# Proteins of wild-type mouse fetal liver hematopoietic stem and progenitor cells at E16.5 (1 to 364 of 3280)

Lineage-negative, Sca-1-positive, c-Kit-positive (LSK) hematopoietic stem and progenitor cells were sorted from wild-type mouse fetal livers at embryonic day 16.5 and analysed by label-free proteomics. The fetal liver is the dominant blood-forming organ at this stage, and these cells were the controls for embryos with a blood-specific Beclin 1 deletion.

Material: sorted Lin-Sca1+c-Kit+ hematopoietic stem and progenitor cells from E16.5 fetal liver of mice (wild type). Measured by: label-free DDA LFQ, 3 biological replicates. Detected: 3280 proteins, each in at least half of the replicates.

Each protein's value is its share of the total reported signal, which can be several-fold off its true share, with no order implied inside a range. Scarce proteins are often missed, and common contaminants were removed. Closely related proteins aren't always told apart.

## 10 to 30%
gene,accession,name
H4c1,P62806,Histone H4

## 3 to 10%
gene,protein id,protein
Actb,P60710,"Actin, cytoplasmic 1"
H2ac12/H2aj/H2ac15/…,Q8CGP6,Histone H2A type 1-H
H2bc4/H2bc18/H2bc9/…,Q6ZWY9,Histone H2B type 1-C/E/G

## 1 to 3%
gene name,protein id,protein
Atp5f1a,Q03265,"ATP synthase F(1) complex subunit alpha, mitochondrial"
Atp5f1b,P56480,"ATP synthase F(1) complex catalytic subunit beta, mitochondrial"
Eef1a1,P10126,Elongation factor 1-alpha 1
Gapdh,P16858,Glyceraldehyde-3-phosphate dehydrogenase
H1-2,P15864,Histone H1.2
H3c2,P84228,Histone H3.2
Hba,P01942,Hemoglobin subunit alpha
Hbb-b1,P02088,Hemoglobin subunit beta-1
Hsp90ab1,P11499,Heat shock protein HSP 90-beta
Hspa5,P20029,Endoplasmic reticulum chaperone BiP
Hspa8,P63017,Heat shock cognate 71 kDa protein
Hspd1,P63038,"60 kDa heat shock protein, mitochondrial"
P4hb,P09103,Protein disulfide-isomerase
Ppia,P17742,Peptidyl-prolyl cis-trans isomerase A
Tuba1b,P05213,Tubulin alpha-1B chain

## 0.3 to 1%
gene,accession,protein name
Aldh2,P47738,"Aldehyde dehydrogenase, mitochondrial"
Calr,P14211,Calreticulin
Cfl1,P18760,Cofilin-1
Cse1l,Q9ERK4,Exportin-2
Eef2,P58252,Elongation factor 2
Eno1,P17182,Alpha-enolase
Glud1,P26443,"Glutamate dehydrogenase 1, mitochondrial"
Hsp90b1,P08113,Endoplasmin
Hspa9,P38647,"Stress-70 protein, mitochondrial"
Ldha,P06151,L-lactate dehydrogenase A chain
Mdh2,P08249,"Malate dehydrogenase, mitochondrial"
Myh9,Q8VDD5,Myosin-9
Ncl,P09405,Nucleolin
Pdia3,P27773,Protein disulfide-isomerase A3
Pdia6,Q922R8,Protein disulfide-isomerase A6
Pkm,P52480,Pyruvate kinase PKM
Rps27a,P62983,Ubiquitin-ribosomal protein eS31 fusion protein
Tkt,P40142,Transketolase
Tubb4b,P68372,Tubulin beta-4B chain
Vim,P20152,Vimentin

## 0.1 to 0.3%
gene,accession,protein name
Acaa2,Q8BWT1,"3-ketoacyl-CoA thiolase, mitochondrial"
Aldoa,P05064,Fructose-bisphosphate aldolase A
Canx,P35564,Calnexin
Cltc,Q68FD5,Clathrin heavy chain 1
Ddx5,Q61656,Probable ATP-dependent RNA helicase DDX5
Eif5a,P63242,Eukaryotic translation initiation factor 5A-1
Ftl1,P29391,Ferritin light chain 1
Got2,P05202,"Aspartate aminotransferase, mitochondrial"
H1-1,P43275,Histone H1.1
H1-5,P43276,Histone H1.5
Hadha,Q8BMS1,"Trifunctional enzyme subunit alpha, mitochondrial"
Hbb-y,P02104,Hemoglobin subunit epsilon-Y2
Hbz,P06467,Hemoglobin subunit zeta
Hnrnpa2b1,O88569,Heterogeneous nuclear ribonucleoproteins A2/B1
Hnrnpc,Q9Z204,Heterogeneous nuclear ribonucleoproteins C1/C2
Hnrnpk,P61979,Heterogeneous nuclear ribonucleoprotein K
Hnrnpm,Q9D0E1,Heterogeneous nuclear ribonucleoprotein M
Hnrnpu,Q8VEK3,Heterogeneous nuclear ribonucleoprotein U
Hsp90aa1,P07901,Heat shock protein HSP 90-alpha
Idh2,P54071,"Isocitrate dehydrogenase [NADP], mitochondrial"
Lcp1,Q61233,Plastin-2
Lmnb1,P14733,Lamin-B1
Macroh2a1,Q9QZQ8,Core histone macro-H2A.1
Mpo,P11247,Myeloperoxidase
Myl6,Q60605,Myosin light polypeptide 6
Npm1,Q61937,Nucleophosmin
Pcbp1,P60335,Poly(rC)-binding protein 1
Pdia4,P08003,Protein disulfide-isomerase A4
Pfn1,P62962,Profilin-1
Pgk1,P09411,Phosphoglycerate kinase 1
Phb1,P67778,Prohibitin 1
Prdx2,Q61171,Peroxiredoxin-2
Ptbp1,P17225,Polypyrimidine tract-binding protein 1
Rack1,P68040,Small ribosomal subunit protein RACK1
Ran,P62827,GTP-binding nuclear protein Ran
Rpl23,P62830,Large ribosomal subunit protein uL14
Rplp2,P99027,Large ribosomal subunit protein P2
Rpn1,Q91YQ5,Dolichyl-diphosphooligosaccharide--protein glycosyltransferase subunit 1
Rps3,P62908,Small ribosomal subunit protein uS3
Rps8,P62242,Small ribosomal subunit protein eS8
Rpsa,P14206,Small ribosomal subunit protein uS2
Shmt2,Q9CZN7,"Serine hydroxymethyltransferase, mitochondrial"
Slc25a4,P48962,ADP/ATP translocase 1
Tln1,P26039,Talin-1
Tpi1,P17751,Triosephosphate isomerase
Tubb5,P99024,Tubulin beta-5 chain
Uba1,Q02053,Ubiquitin-like modifier-activating enzyme 1
Vcp,Q01853,Transitional endoplasmic reticulum ATPase
Ywhae,P62259,14-3-3 protein epsilon
Ywhaz,P63101,14-3-3 protein zeta/delta

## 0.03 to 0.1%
gene,accession,protein name
Acat1,Q8QZT1,"Acetyl-CoA acetyltransferase, mitochondrial"
Aco2,Q99KI0,"Aconitate hydratase, mitochondrial"
Actc1,P68033,"Actin, alpha cardiac muscle 1"
Actn4,P57780,Alpha-actinin-4
Actr3,Q99JY9,Actin-related protein 3
Aff4,Q9ESC8,AF4/FMR2 family member 4
Afp,P02772,Alpha-fetoprotein
Ahsp,Q9CY02,Alpha-hemoglobin-stabilizing protein
Anp32a,O35381,Acidic leucine-rich nuclear phosphoprotein 32 family member A
Anp32b,Q9EST5,Acidic leucine-rich nuclear phosphoprotein 32 family member B
Anxa2,P07356,Annexin A2
Anxa6,P14824,Annexin A6
Arhgdia,Q99PT1,Rho GDP-dissociation inhibitor 1
Arhgdib,Q61599,Rho GDP-dissociation inhibitor 2
Atp5pb,Q9CQQ7,"ATP synthase peripheral stalk subunit b, mitochondrial"
Atp5po,Q9DB20,"ATP synthase peripheral stalk subunit OSCP, mitochondrial"
Calm1,P0DP26,Calmodulin-1
Cbx3,P23198,Chromobox protein homolog 3
Cct2,P80314,T-complex protein 1 subunit beta
Cct3,P80318,T-complex protein 1 subunit gamma
Cct4,P80315,T-complex protein 1 subunit delta
Cct5,P80316,T-complex protein 1 subunit epsilon
Cct6a,P80317,T-complex protein 1 subunit zeta
Cct7,P80313,T-complex protein 1 subunit eta
Cct8,P42932,T-complex protein 1 subunit theta
Coro1a,O89053,Coronin-1A
Cox4i1,P19783,"Cytochrome c oxidase subunit 4 isoform 1, mitochondrial"
Cox5a,P12787,"Cytochrome c oxidase subunit 5A, mitochondrial"
Cs,Q9CZU6,"Citrate synthase, mitochondrial"
Ctsb,P10605,Cathepsin B
Cyb5a,P56395,Cytochrome b5
Ddost,O54734,Dolichyl-diphosphooligosaccharide--protein glycosyltransferase 48 kDa subunit
Ddx39b,Q9Z1N5,Spliceosome RNA helicase Ddx39b
Ddx3x/D1Pas1,Q62167,ATP-dependent RNA helicase DDX3X
Dhx9,O70133,ATP-dependent RNA helicase A
Eci1,P42125,"Enoyl-CoA delta isomerase 1, mitochondrial"
Eef1b,O70251,Elongation factor 1-beta
Eef1d,P57776,Elongation factor 1-delta
Eef1g,Q9D8N0,Elongation factor 1-gamma
Eif4a1,P60843,Eukaryotic initiation factor 4A-I
Etfa,Q99LC5,"Electron transfer flavoprotein subunit alpha, mitochondrial"
Fabp5,Q05816,Fatty acid-binding protein 5
Flna,Q8BTM8,Filamin-A
Gpi,P06745,Glucose-6-phosphate isomerase
Gpx1,P11352,Glutathione peroxidase 1
Gstp1/Gstp2,P19157,Glutathione S-transferase P 1
H1-3,P43277,Histone H1.3
H1-4,P43274,Histone H1.4
Hmgb1,P63158,High mobility group protein B1
Hmgb2,P30681,High mobility group protein B2
Hmgn2,P09602,Non-histone chromosomal protein HMG-17
Hnrnpa0,Q9CX86,Heterogeneous nuclear ribonucleoprotein A0
Hnrnpa1,P49312,Heterogeneous nuclear ribonucleoprotein A1
Hnrnpa3,Q8BG05,Heterogeneous nuclear ribonucleoprotein A3
Hnrnpab,Q99020,Heterogeneous nuclear ribonucleoprotein A/B
Hnrnpd,Q60668,Heterogeneous nuclear ribonucleoprotein D0
Hnrnpf,Q9Z2X1,Heterogeneous nuclear ribonucleoprotein F
Hnrnpl,Q8R081,Heterogeneous nuclear ribonucleoprotein L
Hspa2,P17156,Heat shock-related 70 kDa protein 2
Hspa4,Q61316,Heat shock 70 kDa protein 4
Hspe1,Q64433,"10 kDa heat shock protein, mitochondrial"
Hyou1,Q9JKR6,Hypoxia up-regulated protein 1
Immt,Q8CAQ8,MICOS complex subunit Mic60
Khsrp,Q3U0V1,Far upstream element-binding protein 2
Kpnb1,P70168,Importin subunit beta-1
Lgals1,P16045,Galectin-1
Lin54,Q571G4,Protein lin-54 homolog
Lrrc59,Q922Q8,Leucine-rich repeat-containing protein 59
Matr3,Q8K310,Matrin-3
Mcm3,P25206,DNA replication licensing factor MCM3
Mdh1,P14152,"Malate dehydrogenase, cytoplasmic"
Mif,P34884,Macrophage migration inhibitory factor
Msn,P26041,Moesin
Mybbp1a,Q7TPV4,Myb-binding protein 1A
Myl12b,Q3THE2,Myosin regulatory light chain 12B
Myo7a,P97479,Unconventional myosin-VIIa
Ndufs1,Q91VD9,"NADH-ubiquinone oxidoreductase 75 kDa subunit, mitochondrial"
Nme1,P15532,Nucleoside diphosphate kinase A
Nono,Q99K48,Non-POU domain-containing octamer-binding protein
Pa2g4,P50580,Proliferation-associated protein 2G4
Pabpc1,P29341,Polyadenylate-binding protein 1
Pcbp2,Q61990,Poly(rC)-binding protein 2
Pcna,P17918,Proliferating cell nuclear antigen
Phb2,O35129,Prohibitin-2
Phgdh,Q61753,D-3-phosphoglycerate dehydrogenase
Plcl2,Q8K394,Inactive phospholipase C-like protein 2
Ppib,P24369,Peptidyl-prolyl cis-trans isomerase B
Ppp2r1a,Q76MZ3,Serine/threonine-protein phosphatase 2A 65 kDa regulatory subunit A alpha isoform
Prdx1,P35700,Peroxiredoxin-1
Prdx6,O08709,Peroxiredoxin-6
Psme1,P97371,Proteasome activator complex subunit 1
Ptges3,Q9R0Q7,Prostaglandin E synthase 3
Ptma,P26350,Prothymosin alpha
Rpl12,P35979,Large ribosomal subunit protein uL11
Rpl13,P47963,Large ribosomal subunit protein eL13
Rpl14,Q9CR57,Large ribosomal subunit protein eL14
Rpl18,P35980,Large ribosomal subunit protein eL18
Rpl22,P67984,Large ribosomal subunit protein eL22
Rpl3,P27659,Large ribosomal subunit protein uL3
Rpl4,Q9D8E6,Large ribosomal subunit protein uL4
Rpl6,P47911,Large ribosomal subunit protein eL6
Rpl7,P14148,Large ribosomal subunit protein uL30
Rpl7a,P12970,Large ribosomal subunit protein eL8
Rpl8,P62918,Large ribosomal subunit protein uL2
Rplp0,P14869,Large ribosomal subunit protein uL10
Rplp1,P47955,Large ribosomal subunit protein P1
Rpn2,Q9DBG6,Dolichyl-diphosphooligosaccharide--protein glycosyltransferase subunit 2
Rps14,P62264,Small ribosomal subunit protein uS11
Rps18,P62270,Small ribosomal subunit protein uS13
Rps2,P25444,Small ribosomal subunit protein uS5
Rps25,P62852,Small ribosomal subunit protein eS25
Rps3a,P97351,Small ribosomal subunit protein eS1
Rps4x,P62702,Small ribosomal subunit protein eS4
Rps5,P97461,Small ribosomal subunit protein uS7
Rps6,P62754,Small ribosomal subunit protein eS6
Rps7,P62082,Small ribosomal subunit protein eS7
Rps9,Q6ZWN5,Small ribosomal subunit protein uS4
Ruvbl1,P60122,RuvB-like 1
Sdha,Q8K2B3,"Succinate dehydrogenase [ubiquinone] flavoprotein subunit, mitochondrial"
Serpinh1,P19324,Serpin H1
Set,Q9EQU5,Protein SET
Sfpq,Q8VIJ6,"Splicing factor, proline- and glutamine-rich"
Slc25a3,Q8VEM8,Solute carrier family 25 member 3
Slc25a5,P51881,ADP/ATP translocase 2
Sod1,P08228,Superoxide dismutase [Cu-Zn]
Ssr1,Q9CY50,Translocon-associated protein subunit alpha
Stip1,Q60864,Stress-induced-phosphoprotein 1
Sub1,P11031,Activated RNA polymerase II transcriptional coactivator p15
Tagln2,Q9WVA4,Transgelin-2
Tardbp,Q921F2,TAR DNA-binding protein 43
Tcp1,P11983,T-complex protein 1 subunit alpha
Tmpo,Q61033,"Lamina-associated polypeptide 2, isoforms alpha/zeta"
Trim28,Q62318,Transcription intermediary factor 1-beta
Ttyh2,Q3TH73,Protein tweety homolog 2
Tuba4a,P68368,Tubulin alpha-4A chain
Uqcrc1,Q9CZ13,"Cytochrome b-c1 complex subunit 1, mitochondrial"
Uqcrc2,Q9DB77,"Cytochrome b-c1 complex subunit 2, mitochondrial"
Vdac1,Q60932,Non-selective voltage-gated ion channel VDAC1
Vdac2,Q60930,Non-selective voltage-gated ion channel VDAC2
Wac,Q924H7,WW domain-containing adapter protein with coiled-coil

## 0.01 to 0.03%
gene,accession,name
Acaa1a,Q921H8,"3-ketoacyl-CoA thiolase A, peroxisomal"
Acadl,P51174,"Long-chain specific acyl-CoA dehydrogenase, mitochondrial"
Acly,Q91V92,ATP-citrate synthase
Ahcy,P50247,Adenosylhomocysteinase
Ak2,Q9WTP6,"Adenylate kinase 2, mitochondrial"
Atic,Q9CWJ9,Bifunctional purine biosynthesis protein ATIC
Atp1a1,Q8VDN2,Sodium/potassium-transporting ATPase subunit alpha-1
Atp2a2,O55143,Sarcoplasmic/endoplasmic reticulum calcium ATPase 2
Atp5f1c,Q91VR2,"ATP synthase F(1) complex subunit gamma, mitochondrial"
Atp5mf,P56135,"ATP synthase F(0) complex subunit f, mitochondrial"
Atp5pd,Q9DCX2,"ATP synthase peripheral stalk subunit d, mitochondrial"
Ca2,P00920,Carbonic anhydrase 2
Cand1,Q6ZQ38,Cullin-associated NEDD8-dissociated protein 1
Cap1,P40124,Adenylyl cyclase-associated protein 1
Capzb,P47757,F-actin-capping protein subunit beta
Casq1,O09165,Calsequestrin-1
Cd47,Q61735,Leukocyte surface antigen CD47
Cdc42,P60766,Cell division control protein 42 homolog
Clic1,Q9Z1Q5,Chloride intracellular channel protein 1
Cotl1,Q9CQI6,Coactosin-like protein
Ctsd,P18242,Cathepsin D
Ctsg,P28293,Cathepsin G
Ddx21,Q9JIK5,Nucleolar RNA helicase 2
Dek,Q7TNV0,Protein DEK
Dlat,Q8BMF4,"Dihydrolipoyllysine-residue acetyltransferase component of pyruvate dehydrogenase complex, mitochondrial"
Dync1h1,Q9JHU4,Cytoplasmic dynein 1 heavy chain 1
Echs1,Q8BH95,"Enoyl-CoA hydratase, mitochondrial"
Eif3a,P23116,Eukaryotic translation initiation factor 3 subunit A
Elane,Q3UP87,Neutrophil elastase
Elavl1,P70372,ELAV-like protein 1
Eprs1,Q8CGC7,Bifunctional glutamate/proline--tRNA ligase
Erh,P84089,Enhancer of rudimentary homolog
Etfb,Q9DCW4,Electron transfer flavoprotein subunit beta
Exoc3,Q6KAR6,Exocyst complex component 3
Farsa,Q8C0C7,Phenylalanine--tRNA ligase alpha subunit
Fbl,P35550,rRNA 2'-O-methyltransferase fibrillarin
Fermt3,Q8K1B8,Fermitin family homolog 3
Fh,P97807,"Fumarate hydratase, mitochondrial"
Flnb,Q80X90,Filamin-B
Fnip2,Q80TD3,Folliculin-interacting protein 2
Fth1,P09528,Ferritin heavy chain
Gdi2,Q61598,Rab GDP dissociation inhibitor beta
Gnai2,P08752,Guanine nucleotide-binding protein G(i) subunit alpha-2
H3-3a/H3-5,P84244,Histone H3.3
Hadh,Q61425,"Hydroxyacyl-coenzyme A dehydrogenase, mitochondrial"
Hdgf,P51859,Hepatoma-derived growth factor
Hmgcl,P38060,"Hydroxymethylglutaryl-CoA lyase, mitochondrial"
Hnrnph1,O35737,Heterogeneous nuclear ribonucleoprotein H
Iqgap1,Q9JKF1,Ras GTPase-activating-like protein IQGAP1
Kdm4b,Q91VY5,Lysine-specific demethylase 4B
Krt20,Q9D312,"Keratin, type I cytoskeletal 20"
Lbr,Q3U9G9,Delta(14)-sterol reductase LBR
Lcat,P16301,Phosphatidylcholine-sterol acyltransferase
Lrp5,Q91VN0,Low-density lipoprotein receptor-related protein 5
Lrpprc,Q6PB66,"Leucine-rich PPR motif-containing protein, mitochondrial"
Mcm2,P97310,DNA replication licensing factor MCM2
Mcm4,P49717,DNA replication licensing factor MCM4
Mcm5,P49718,DNA replication licensing factor MCM5
Mcm6,P97311,DNA replication licensing factor MCM6
Mcm7,Q61881,DNA replication licensing factor MCM7
Mlec,Q6ZQI3,Malectin
Mpst,Q99J99,3-mercaptopyruvate sulfurtransferase
Mthfd1,Q922D8,"C-1-tetrahydrofolate synthase, cytoplasmic"
Mthfd1l,Q3V3R1,"Monofunctional C1-tetrahydrofolate synthase, mitochondrial"
Nap1l1,P28656,Nucleosome assembly protein 1-like 1
Nasp,Q99MD9,Nuclear autoantigenic sperm protein
Ndufa10,Q99LC3,"NADH dehydrogenase [ubiquinone] 1 alpha subcomplex subunit 10, mitochondrial"
Nop56,Q9D6Z1,Nucleolar protein 56
Numa1,E9Q7G0,Nuclear mitotic apparatus protein 1
Park7,Q99LX0,Parkinson disease protein 7 homolog
Pebp1,P70296,Phosphatidylethanolamine-binding protein 1
Pgam1,Q9DBJ1,Phosphoglycerate mutase 1
Pgd,Q9DCD0,"6-phosphogluconate dehydrogenase, decarboxylating"
Ppp2ca/Ppp2cb,P63330,Serine/threonine-protein phosphatase 2A catalytic subunit alpha isoform
Prdx4,O08807,Peroxiredoxin-4
Prdx5,P99029,"Peroxiredoxin-5, mitochondrial"
Prpf19,Q99KP6,Pre-mRNA-processing factor 19
Psma7,Q9Z2U0,Proteasome subunit alpha type-7
Psmc3,O88685,26S proteasome regulatory subunit 6A
Psmd11,Q8BG32,26S proteasome non-ATPase regulatory subunit 11
Psme2,P97372,Proteasome activator complex subunit 2
Ptprf,A2A8L5,Receptor-type tyrosine-protein phosphatase F
Q91Z58,Q91Z58,Uncharacterized protein C6orf132 homolog
Rab1a,P62821,Ras-related protein Rab-1A
Rab1b,Q9D1G1,Ras-related protein Rab-1B
Rac2,Q05144,Ras-related C3 botulinum toxin substrate 2
Rbm3,O89086,RNA-binding protein 3
Rbmx,Q9WV02,"RNA-binding motif protein, X chromosome"
Rcc2,Q8BK67,Protein RCC2
Rhoa,Q9QUI0,Transforming protein RhoA
Rpl10a,P53026,Large ribosomal subunit protein uL1
Rpl11,Q9CXW4,Large ribosomal subunit protein uL5
Rpl15,Q9CZM2,Large ribosomal subunit protein eL15
Rpl17,Q9CPR4,Large ribosomal subunit protein uL22
Rpl18a,P62717,Large ribosomal subunit protein eL20
Rpl19,P84099,Large ribosomal subunit protein eL19
Rpl23a,P62751,Large ribosomal subunit protein uL23
Rpl27,P61358,Large ribosomal subunit protein eL27
Rpl27a,P14115,Large ribosomal subunit protein uL15
Rpl30,P62889,Large ribosomal subunit protein eL30
Rpl31,P62900,Large ribosomal subunit protein eL31
Rpl32,P62911,Large ribosomal subunit protein eL32
Rpl5,P47962,Large ribosomal subunit protein uL18
Rpl9,P51410,Large ribosomal subunit protein uL6
Rps10,P63325,Small ribosomal subunit protein eS10
Rps11,P62281,Small ribosomal subunit protein uS17
Rps12,P63323,Small ribosomal subunit protein eS12
Rps16,P14131,Small ribosomal subunit protein uS9
Rps17,P63276,Small ribosomal subunit protein eS17
Rps19,Q9CZX8,Small ribosomal subunit protein eS19
Rps23,P62267,Small ribosomal subunit protein uS12
Rps28,P62858,Small ribosomal subunit protein eS28
Ruvbl2,Q9WTM5,RuvB-like 2
Serbp1,Q9CY58,SERPINE1 mRNA-binding protein 1
Sh3bgrl3,Q91VW3,SH3 domain-binding glutamic acid-rich-like protein 3
Snrnp200,Q6P4T2,U5 small nuclear ribonucleoprotein 200 kDa helicase
Snrpd2,P62317,Small nuclear ribonucleoprotein Sm D2
Snrpd3,P62320,Small nuclear ribonucleoprotein Sm D3
Sptan1,P16546,"Spectrin alpha chain, non-erythrocytic 1"
Syncrip,Q7TMK9,Heterogeneous nuclear ribonucleoprotein Q
Tmed10,Q9D1D4,Transmembrane emp24 domain-containing protein 10
Top2a,Q01320,DNA topoisomerase 2-alpha
Tpm3,P21107,Tropomyosin alpha-3 chain
Tra2b,P62996,Transformer-2 protein homolog beta
Trap1,Q9CQN1,"Heat shock protein 75 kDa, mitochondrial"
Tufm,Q8BFR5,"Elongation factor Tu, mitochondrial"
Txn,P10639,Thioredoxin
Txndc5,Q91W90,Thioredoxin domain-containing protein 5
Tyw5,A2RSX7,tRNA wybutosine-synthesizing protein 5
Vars1,Q9Z1Q9,Valine--tRNA ligase
Wwc2,Q6NXJ0,Protein WWC2
Ywhab,Q9CQV8,14-3-3 protein beta/alpha
Ywhag,P61982,14-3-3 protein gamma
Ywhah,P68510,14-3-3 protein eta
Ywhaq,P68254,14-3-3 protein theta

Histones, actin, glycolytic enzymes and endoplasmic reticulum chaperones lead the list. Myeloperoxidase ranks fairly high, which points to myeloid-primed progenitors within the sorted population. Hemoglobin chains are among the top twenty and probably come from erythroid cells in the fetal liver rather than from the progenitors themselves.